Human BEAS-2B bronchial epithelial cells 16 hours after Streptococcus pneumoniae D39 infection versus uninfected cells

BEAS-2B immortalized human bronchial epithelial cells were infected with the pneumococcal strain D39, or left uninfected, for 16 hours, and protein levels were compared by SILAC against a heavy-labelled reference of uninfected cells. NAMPT is the rate-limiting enzyme of the NAD+ salvage pathway, which recycles nicotinamide back into NAD+. The study links this pathway to the control of pneumococcal replication.

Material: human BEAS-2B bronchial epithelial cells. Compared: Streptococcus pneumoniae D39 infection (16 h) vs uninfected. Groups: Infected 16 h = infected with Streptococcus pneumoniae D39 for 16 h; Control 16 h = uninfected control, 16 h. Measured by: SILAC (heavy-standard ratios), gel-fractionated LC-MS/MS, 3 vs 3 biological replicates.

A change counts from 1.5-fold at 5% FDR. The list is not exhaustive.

Of 2384 proteins compared, 3 were higher and none lower in “Infected 16 h” than in “Control 16 h”.

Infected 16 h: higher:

| Gene name | Protein id | Protein name | Factor | Replicates agreeing |
| --- | --- | --- | --- | --- |
| SOD2 | P04179 | Superoxide dismutase [Mn], mitochondrial | 9.3-fold | 3/3 |
| ICAM1 | P05362 | Intercellular adhesion molecule 1 | 3.4-fold | 3/3 |
| NAMPT | P43490 | Nicotinamide phosphoribosyltransferase | 2.5-fold | 3/3 |

The proteins that rise are typical NF-κB targets. SOD2 is a mitochondrial antioxidant, ICAM1 is a leukocyte adhesion molecule, and NAMPT (also known as the cytokine-like factor PBEF) is the NAD+ salvage enzyme. Only human sequences were searched, so bacterial proteins are not represented.